# phoA – Alkaline phosphatase in Escherichia coli

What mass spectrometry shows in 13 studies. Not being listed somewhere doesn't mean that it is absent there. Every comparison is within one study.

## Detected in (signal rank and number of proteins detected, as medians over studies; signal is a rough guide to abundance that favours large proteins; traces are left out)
• cultured cells  rank 940 of 2100 (8 studies, middle half 700 to 1400)
• cultured cells (Escherichia coli with Escherichia virus T7)  rank 1700 of 2700 (1 study)

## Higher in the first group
• ssrA deletion vs wild type, both with pMW118 vector — Escherichia coli BW25113 cultures carrying the pMW118 vector — quantified only in ΔssrA (n=3)
• aerobic vs anaerobic growth, wild type — uropathogenic Escherichia coli CFT073 cells grown in MOPS glucose minimal medium — 2.4x (n=3)
• EPEC-1 TirAA infection (2 h) vs uninfected — human SNU-C5 colorectal cancer cells — 7.1x (n=2)

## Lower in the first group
• hfq deletion vs wild type — Escherichia coli K-12 MG1655 cells grown in Gutnick minimal medium and nitrogen-starved for 24 h — 1.5x (n=3)

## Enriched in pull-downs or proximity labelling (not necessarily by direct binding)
• SecY-SPA pull-down vs control pull-down — anti-FLAG pull-downs of peptidisc-reconstituted membrane proteome from Escherichia coli K-12 cells — quantified only in SecY bait (n=3)